Complement C1q tumor necrosis factor-related protein 1 (C1qtnf1) in Rattus norvegicus

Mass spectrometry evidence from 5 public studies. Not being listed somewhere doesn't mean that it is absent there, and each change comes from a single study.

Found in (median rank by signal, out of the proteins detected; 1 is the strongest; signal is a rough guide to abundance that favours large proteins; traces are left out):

  INS-1E cells	rank 2900 of 10000 (1 study)
  PC12 cells	rank 2100 of 3900 (1 study)
  bone marrow mesenchymal stromal cells	rank 3800 of 7300 (1 study)
  cultured neuronal cells	rank 4200 of 6300 (1 study)

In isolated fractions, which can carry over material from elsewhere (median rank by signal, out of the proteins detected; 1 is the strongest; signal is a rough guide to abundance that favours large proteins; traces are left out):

  cultured neuronal cells, culture medium	rank 320 of 2900 (1 study)
  PC12 cells, culture medium	rank 320 of 1900 (1 study)
  INS-1E cells, nucleus	rank 1800 of 9300 (1 study)
  INS-1E cells, membranes	rank 2600 of 9300 (1 study)

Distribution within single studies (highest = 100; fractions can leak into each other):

  fractions of INS-1E cells: nucleus 100, membranes 47, whole 38, cytoplasm 3

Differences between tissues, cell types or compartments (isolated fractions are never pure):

  Rattus norvegicus INS-1E cells; cytoplasm vs total lysate: 16-fold lower (n=3)
  Rattus norvegicus INS-1E cells; nucleus vs total lysate: 2.2-fold higher (n=3)